Alpha-1,4 glucan phosphorylase (PYGB) in Sus scrofa

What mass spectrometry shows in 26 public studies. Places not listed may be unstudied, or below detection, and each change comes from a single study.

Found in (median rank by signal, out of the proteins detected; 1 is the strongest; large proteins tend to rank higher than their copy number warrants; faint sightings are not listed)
left ventricle | rank 26 of 5000 (1 study)
right ventricle | rank 31 of 5000 (1 study)
pituitary gland | rank 40 of 6400 (1 study)
right atrium | rank 62 of 5200 (1 study)
cerebral cortex | rank 61 of 4600 (1 study)
caudate nucleus | rank 71 of 5100 (1 study)
oocytes | rank 50 of 1700 (1 study)
left atrium | rank 88 of 5200 (1 study)
heart left ventricle | rank 60 of 2400 (2 studies, 51 to 69)
heart | rank 64 of 2400 (1 study)
artery | rank 120 of 2100 (1 study)
pancreatic ductal organoids | rank 660 of 8300 (1 study)
endometrium | rank 650 of 5100 (1 study)
lung | rank 770 of 6100 (1 study)
breast | rank 460 of 2200 (1 study)
distal colon | rank 650 of 3200 (1 study)
anterior pituitary cells | rank 970 of 6400 (1 study)
proximal colon | rank 780 of 3500 (1 study)
stomach fundus | rank 770 of 2400 (1 study)
ileum | rank 920 of 3300 (1 study)
peripheral blood mononuclear cells | rank 910 of 2800 (1 study)
IPEC-J2 cells | rank 800 of 2000 (1 study)
small intestine submucosa | rank 650 of 1300 (1 study)
stomach pylorus | rank 1100 of 3000 (1 study)
jejunum | rank 1200 of 3500 (1 study)
IPEC-J2 cells (Sus scrofa with Salmonella enterica) | rank 940 of 2100 (1 study)
airway leukocytes | rank 1000 of 2400 (1 study)
lung | rank 1500 of 4600 (1 study)
cecum | rank 1300 of 3500 (1 study)
duodenum | rank 1400 of 3500 (1 study)
vocal fold | rank 980 of 1600 (1 study)
lung lower lobe | rank 1600 of 3200 (1 study)
lung upper lobe | rank 1600 of 2900 (1 study)
kidney | rank 2000 of 3300 (1 study)
pancreas | rank 3000 of 6500 (2 studies, 2200 to 3900)
longissimus dorsi muscle | rank 3500 of 5100 (1 study)

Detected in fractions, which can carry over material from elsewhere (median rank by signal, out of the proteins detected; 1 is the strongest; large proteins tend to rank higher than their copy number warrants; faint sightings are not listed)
heart, extracellular matrix | rank 7 of 530 (1 study)
stomach, decellularized extracellular matrix | rank 110 of 660 (1 study)
artery, decellularized extracellular matrix | rank 220 of 2400 (1 study)
small intestine, decellularized extracellular matrix | rank 210 of 730 (1 study)
gastric parietal cells, tubulovesicles | rank 510 of 2400 (1 study)
gastric parietal cells, stimulation-associated vesicles | rank 580 of 2400 (1 study)